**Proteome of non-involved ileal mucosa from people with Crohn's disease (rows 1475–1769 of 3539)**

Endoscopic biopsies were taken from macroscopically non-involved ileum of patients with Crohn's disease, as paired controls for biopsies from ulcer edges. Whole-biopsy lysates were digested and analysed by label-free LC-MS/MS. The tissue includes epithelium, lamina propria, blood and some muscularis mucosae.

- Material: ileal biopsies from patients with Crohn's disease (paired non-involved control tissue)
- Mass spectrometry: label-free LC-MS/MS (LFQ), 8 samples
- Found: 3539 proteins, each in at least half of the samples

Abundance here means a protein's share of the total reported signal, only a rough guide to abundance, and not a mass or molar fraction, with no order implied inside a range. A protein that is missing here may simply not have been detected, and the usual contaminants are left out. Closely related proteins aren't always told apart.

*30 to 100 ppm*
- ABCF1 – ATP-binding cassette sub-family F member 1
- ABHD10 – Palmitoyl-protein thioesterase ABHD10, mitochondrial
- ACACA – Acetyl-CoA carboxylase 1
- ACOT7 – Cytosolic acyl coenzyme A thioester hydrolase
- ACOT9 – Acyl-coenzyme A thioesterase 9, mitochondrial
- ADAM10 – Disintegrin and metalloproteinase domain-containing protein 10
- ADGRE5 – Adhesion G protein-coupled receptor E5
- AFDN – Afadin
- AGT – Angiotensinogen
- AK1 – Adenylate kinase isoenzyme 1
- ALAD – Delta-aminolevulinic acid dehydratase
- ALOX15 – Polyunsaturated fatty acid lipoxygenase ALOX15
- ALOX5AP – Arachidonate 5-lipoxygenase-activating protein
- ANP32B – Acidic leucine-rich nuclear phosphoprotein 32 family member B
- AP1G1 – AP-1 complex subunit gamma-1
- APOBR – Apolipoprotein B receptor
- APOC1 – Apolipoprotein C-I
- APOC2 – Apolipoprotein C-II
- APOE – Apolipoprotein E
- APOL2 – Apolipoprotein L2
- APOOL – MICOS complex subunit MIC27
- APPL2 – DCC-interacting protein 13-beta
- ARF6 – ADP-ribosylation factor 6
- ARFGAP3 – ADP-ribosylation factor GTPase-activating protein 3
- ARHGAP17 – Rho GTPase-activating protein 17
- ARL6IP5 – PRA1 family protein 3
- ARL8B – ADP-ribosylation factor-like protein 8B
- ARPC1A – Actin-related protein 2/3 complex subunit 1A
- ARRB1 – Beta-arrestin-1
- ASAP2 – Arf-GAP with SH3 domain, ANK repeat and PH domain-containing protein 2
- ATAD3A/ATAD3C – ATPase family AAA domain-containing protein 3A
- ATP2A3 – Sarcoplasmic/endoplasmic reticulum calcium ATPase 3
- ATP5MF – ATP synthase F(0) complex subunit f, mitochondrial
- ATP8B1 – Phospholipid-transporting ATPase IC
- BCAS1 – Breast carcinoma-amplified sequence 1
- BCL2L15 – Bcl-2-like protein 15
- BLVRA – Biliverdin reductase A
- BOLA2 – BolA-like protein 2
- BROX – BRO1 domain-containing protein BROX
- CA13 – Carbonic anhydrase 13
- CAB39 – Calcium-binding protein 39
- CAD – Multifunctional protein CAD
- CAPRIN1 – Caprin-1
- CASP6 – Caspase-6
- CASP7 – Caspase-7
- CCDC6 – Coiled-coil domain-containing protein 6
- CD163 – Scavenger receptor cysteine-rich type 1 protein M130
- CD44 – CD44 antigen
- CD9 – CD9 antigen
- CDC5L – Cell division cycle 5-like protein
- CES1 – Liver carboxylesterase 1
- CHDH – Choline dehydrogenase, mitochondrial
- CHP1 – Calcineurin B homologous protein 1
- CLIP1 – CAP-Gly domain-containing linker protein 1
- CLPP – ATP-dependent Clp protease proteolytic subunit, mitochondrial
- CLTA – Clathrin light chain A
- CNBP – CCHC-type zinc finger nucleic acid binding protein
- COA6 – Cytochrome c oxidase assembly factor 6 homolog
- COPS4 – COP9 signalosome complex subunit 4
- CPNE1 – Copine-1
- CPPED1 – Serine/threonine-protein phosphatase CPPED1
- CRKL – Crk-like protein
- CRYAB – Alpha-crystallin B chain
- CSNK2B – Casein kinase II subunit beta
- CTBP1 – C-terminal-binding protein 1
- CYGB – Cytoglobin
- CYP2S1 – Cytochrome P450 2S1
- CZIB – CXXC motif containing zinc binding protein
- DARS2 – Aspartate--tRNA ligase, mitochondrial
- DAZAP1 – DAZ-associated protein 1
- DDX23 – Probable ATP-dependent RNA helicase DDX23
- DMD – Dystrophin
- DNAJA1 – DnaJ homolog subfamily A member 1
- DNAJC13 – DnaJ homolog subfamily C member 13
- DOCK8 – Dedicator of cytokinesis protein 8
- DPT – Dermatopontin
- DRG1 – Developmentally-regulated GTP-binding protein 1
- DSC2 – Desmocollin-2
- DYSF – Dysferlin
- ECHDC1 – Ethylmalonyl-CoA decarboxylase
- EIF1AX – Eukaryotic translation initiation factor 1A, X-chromosomal
- EIF3G – Eukaryotic translation initiation factor 3 subunit G
- EIF3M – Eukaryotic translation initiation factor 3 subunit M
- EIF4E – Eukaryotic translation initiation factor 4E
- EIF4G2 – Eukaryotic translation initiation factor 4 gamma 2
- ELAVL1 – ELAV-like protein 1
- ENO2 – Gamma-enolase
- ENTPD1 – Ectonucleoside triphosphate diphosphohydrolase 1
- ENTPD5 – Nucleoside diphosphate phosphatase ENTPD5
- EPB41 – Protein 4.1
- EPS15 – Epidermal growth factor receptor substrate 15
- ERAP2 – Endoplasmic reticulum aminopeptidase 2
- ERGIC1 – Endoplasmic reticulum-Golgi intermediate compartment protein 1
- ETF1 – Eukaryotic peptide chain release factor subunit 1
- EVL – Ena/VASP-like protein
- FAHD1 – Oxaloacetate tautomerase FAHD1, mitochondrial
- FAM162A – Protein FAM162A
- FAM3C – Protein FAM3C
- FAM3D – Protein FAM3D
- FARSA – Phenylalanine--tRNA ligase alpha subunit
- FBN2 – Fibrillin-2
- FEN1 – Flap endonuclease 1
- FERMT2 – Fermitin family homolog 2
- FIS1 – Mitochondrial fission 1 protein
- FLOT1 – Flotillin-1
- FXR1 – RNA-binding protein FXR1
- G3BP1 – Ras GTPase-activating protein-binding protein 1
- G3BP2 – Ras GTPase-activating protein-binding protein 2
- GAA – Lysosomal alpha-glucosidase
- GALK1 – Galactokinase
- GALNT7 – N-acetylgalactosaminyltransferase 7
- GBE1 – 1,4-alpha-glucan-branching enzyme
- GCA – Grancalcin
- GCLC – Glutamate--cysteine ligase catalytic subunit
- GGCT – Gamma-glutamylcyclotransferase
- GGH – Gamma-glutamyl hydrolase
- GIMAP1 – GTPase IMAP family member 1
- GLB1 – Beta-galactosidase
- GLRX3 – Glutaredoxin-3
- GM2A – Ganglioside GM2 activator
- GMFB – Glia maturation factor beta
- GNA13 – Guanine nucleotide-binding protein subunit alpha-13
- GNAO1 – Guanine nucleotide-binding protein G(o) subunit alpha
- GNG2 – Guanine nucleotide-binding protein G(I)/G(S)/G(O) subunit gamma-2
- GNS – N-acetylglucosamine-6-sulfatase
- GOLM1 – Golgi membrane protein 1
- GPX3 – Glutathione peroxidase 3
- GPX4 – Phospholipid hydroperoxide glutathione peroxidase GPX4
- GRPEL1 – GrpE protein homolog 1, mitochondrial
- GSDMD – Gasdermin-D
- GSPT1 – Eukaryotic peptide chain release factor GTP-binding subunit ERF3A
- GSTT1 – Glutathione S-transferase theta-1
- GUSB – Beta-glucuronidase
- HACD3 – Very-long-chain (3R)-3-hydroxyacyl-CoA dehydratase 3
- HDAC1 – Histone deacetylase 1
- HIBADH – 3-hydroxyisobutyrate dehydrogenase, mitochondrial
- HIP1R – Huntingtin-interacting protein 1-related protein
- HMGA1 – High mobility group protein HMG-I/HMG-Y
- HMOX1 – Heme oxygenase 1
- HRG – Histidine-rich glycoprotein
- HSD11B2 – 11-beta-hydroxysteroid dehydrogenase type 2
- IGHV4-38-2/IGHV4-30-4/IGHV4-61/… – Immunoglobulin heavy variable 4-38-2
- ITGA2 – Integrin alpha-2
- ITIH4 – Inter-alpha-trypsin inhibitor heavy chain H4
- ITPR3 – Inositol 1,4,5-trisphosphate-gated calcium channel ITPR3
- KANK2 – KN motif and ankyrin repeat domain-containing protein 2
- KGD4 – Alpha-ketoglutarate dehydrogenase component 4
- KIF13B – Kinesin-like protein KIF13B
- KRAS – GTPase KRas
- LIN7C/LIN7A – Protein lin-7 homolog C
- LLGL2 – LLGL scribble cell polarity complex component 2
- LMOD1 – Leiomodin-1
- LPXN – Leupaxin
- LSM8 – U6 snRNA-associated Sm-like protein LSm8
- LTBP4 – Latent-transforming growth factor beta-binding protein 4
- LY75 – Lymphocyte antigen 75
- LYPLA1 – Acyl-protein thioesterase 1
- M6PR – Cation-dependent mannose-6-phosphate receptor
- MAN1A1 – Mannosyl-oligosaccharide 1,2-alpha-mannosidase IA
- MAN2A1 – Alpha-mannosidase 2
- MARS1 – Methionine--tRNA ligase, cytoplasmic
- MBOAT7 – Membrane-bound acylglycerophosphatidylinositol O-acyltransferase MBOAT7
- MCCC1 – Methylcrotonoyl-CoA carboxylase subunit alpha, mitochondrial
- MCM2 – DNA replication licensing factor MCM2
- MCU – Calcium uniporter protein, mitochondrial
- MRPS22 – Small ribosomal subunit protein mS22
- MSRA – Mitochondrial peptide methionine sulfoxide reductase
- MTAP – S-methyl-5'-thioadenosine phosphorylase
- MYO1F – Unconventional myosin-If
- NAP1L1 – Nucleosome assembly protein 1-like 1
- NCAM1 – Neural cell adhesion molecule 1
- NCKAP1 – Nck-associated protein 1
- NDUFA11 – NADH dehydrogenase [ubiquinone] 1 alpha subcomplex subunit 11
- NDUFA2 – NADH dehydrogenase [ubiquinone] 1 alpha subcomplex subunit 2
- NDUFA6 – NADH dehydrogenase [ubiquinone] 1 alpha subcomplex subunit 6
- NDUFB4 – NADH dehydrogenase [ubiquinone] 1 beta subcomplex subunit 4
- NDUFB8 – NADH dehydrogenase [ubiquinone] 1 beta subcomplex subunit 8, mitochondrial
- NDUFS5 – NADH dehydrogenase [ubiquinone] iron-sulfur protein 5
- NDUFS8 – NADH dehydrogenase [ubiquinone] iron-sulfur protein 8, mitochondrial
- NIPSNAP1 – Protein NipSnap homolog 1
- NIPSNAP3A – Protein NipSnap homolog 3A
- NLRP6 – NACHT, LRR and PYD domains-containing protein 6
- NMT1 – Glycylpeptide N-tetradecanoyltransferase 1
- NUP155 – Nuclear pore complex protein Nup155
- NUP210 – Nuclear pore membrane glycoprotein 210
- NUP93 – Nuclear pore complex protein Nup93
- OSTF1 – Osteoclast-stimulating factor 1
- OXSR1 – Serine/threonine-protein kinase OSR1
- PBDC1 – Protein PBDC1
- PC – Pyruvate carboxylase, mitochondrial
- PCBD1 – Pterin-4-alpha-carbinolamine dehydratase
- PCMT1 – Protein-L-isoaspartate(D-aspartate) O-methyltransferase
- PCYT2 – Ethanolamine-phosphate cytidylyltransferase
- PDCD10 – Programmed cell death protein 10
- PDCD6 – Programmed cell death protein 6
- PDIA5 – Protein disulfide-isomerase A5
- PDLIM2 – PDZ and LIM domain protein 2
- PHGDH – D-3-phosphoglycerate dehydrogenase
- PLGRKT – Plasminogen receptor (KT)
- PLPBP – Pyridoxal phosphate homeostasis protein
- PLS3 – Plastin-3
- PLVAP – Plasmalemma vesicle-associated protein
- PNN – Pinin
- POLR2A – DNA-directed RNA polymerase II subunit RPB1
- PPCS – Phosphopantothenate--cysteine ligase
- PPM1G – Protein phosphatase 1G
- PPT1 – Palmitoyl-protein thioesterase 1
- PRKAA1 – 5'-AMP-activated protein kinase catalytic subunit alpha-1
- PRKACB – cAMP-dependent protein kinase catalytic subunit beta
- PRKCA – Protein kinase C alpha type
- PRPF6 – Pre-mRNA-processing factor 6
- PRXL2A – Peroxiredoxin-like 2A
- PSIP1 – PC4 and SFRS1-interacting protein
- PSMD5 – 26S proteasome non-ATPase regulatory subunit 5
- PSMD7 – 26S proteasome non-ATPase regulatory subunit 7
- PSMD9 – 26S proteasome non-ATPase regulatory subunit 9
- PXDN – Peroxidasin homolog
- QDPR – Dihydropteridine reductase
- RAC1/RAC3 – Ras-related C3 botulinum toxin substrate 1
- RAP1A – Ras-related protein Rap-1A
- RAP2C – Ras-related protein Rap-2c
- RAVER1 – Ribonucleoprotein PTB-binding 1
- RBBP7 – Histone-binding protein RBBP7
- RBM25 – RNA-binding protein 25
- RBM39 – RNA-binding protein 39
- RBP1 – Retinol-binding protein 1
- RECQL – ATP-dependent DNA helicase Q1
- RMDN1 – Regulator of microtubule dynamics protein 1
- RNF40 – E3 ubiquitin-protein ligase BRE1B
- RO60 – RNA-binding protein RO60
- RPA1 – Replication protein A 70 kDa DNA-binding subunit
- RPA2 – Replication protein A 32 kDa subunit
- RPL29 – Large ribosomal subunit protein eL29
- RPS6KA3 – Ribosomal protein S6 kinase alpha-3
- S100A12 – Protein S100-A12
- SACM1L – Phosphatidylinositol-3-phosphatase SAC1
- SAR1A – Small COPII coat GTPase SAR1A
- SARNP – SAP domain-containing ribonucleoprotein
- SART3 – Spliceosome associated factor 3, U4/U6 recycling protein
- SCAMP2 – Secretory carrier-associated membrane protein 2
- SCCPDH – Saccharopine dehydrogenase-like oxidoreductase
- SDF4 – 45 kDa calcium-binding protein
- SEC16A – Protein transport protein Sec16A
- SEPTIN6 – Septin-6
- SERPIND1 – Heparin cofactor 2
- SGPL1 – Sphingosine-1-phosphate lyase 1
- SH3GLB2 – Endophilin-B2
- SHMT1 – Serine hydroxymethyltransferase, cytosolic
- SLC25A11 – Mitochondrial 2-oxoglutarate/malate carrier protein
- SLC27A2 – Long-chain fatty acid transport protein 2
- SLC27A4 – Long-chain fatty acid transport protein 4
- SLC51B – Organic solute transporter subunit beta
- SMARCA5 – SWI/SNF-related matrix-associated actin-dependent regulator of chromatin subfamily A member 5
- SNAP23 – Synaptosomal-associated protein 23
- SNRPA – U1 small nuclear ribonucleoprotein A
- SNRPN/SNRPB – Small nuclear ribonucleoprotein-associated protein N
- SNX12 – Sorting nexin-12
- SNX5 – Sorting nexin-5
- SNX9 – Sorting nexin-9
- SPCS2 – Signal peptidase complex subunit 2
- SPINT1 – Kunitz-type protease inhibitor 1
- SRC – Proto-oncogene tyrosine-protein kinase Src
- SRP72 – Signal recognition particle subunit SRP72
- SRP9 – Signal recognition particle 9 kDa protein
- SRPRA – Signal recognition particle receptor subunit alpha
- SRRM2 – Serine/arginine repetitive matrix protein 2
- SRSF6 – Serine/arginine-rich splicing factor 6
- SSRP1 – FACT complex subunit SSRP1
- STX4 – Syntaxin-4
- STXBP2 – Syntaxin-binding protein 2
- SUGT1 – Protein SGT1 homolog
- SUMF2 – Inactive C-alpha-formylglycine-generating enzyme 2
- SUPT5H – Transcription elongation factor SPT5
- SYNE1 – Nesprin-1
- TARDBP – TAR DNA-binding protein 43
- TBL2 – Transducin beta-like protein 2
- THOC7 – THO complex subunit 7
- THRAP3 – Thyroid hormone receptor-associated protein 3
- TINAGL1 – Tubulointerstitial nephritis antigen-like
- TMEM33 – Transmembrane protein 33
- TMEM43 – Transmembrane protein 43
- TMEM63A – Mechanosensitive cation channel TMEM63A
- TOM1 – Target of Myb1 membrane trafficking protein
- TOMM22 – Mitochondrial import receptor subunit TOM22 homolog
- TPPP3 – Tubulin polymerization-promoting protein family member 3
- TRMT10C – tRNA methyltransferase 10 homolog C
- TUBB6 – Tubulin beta-6 chain
- TXNRD1 – Thioredoxin reductase 1, cytoplasmic
- UBE2K – Ubiquitin-conjugating enzyme E2 K
- UBQLN1 – Ubiquilin-1
- UMPS – Uridine 5'-monophosphate synthase
- USP9X – Ubiquitin carboxyl-terminal hydrolase 9X
- VCAN – Versican core protein
- VWF – von Willebrand factor
- ZC3HAV1 – Zinc finger CCCH-type antiviral protein 1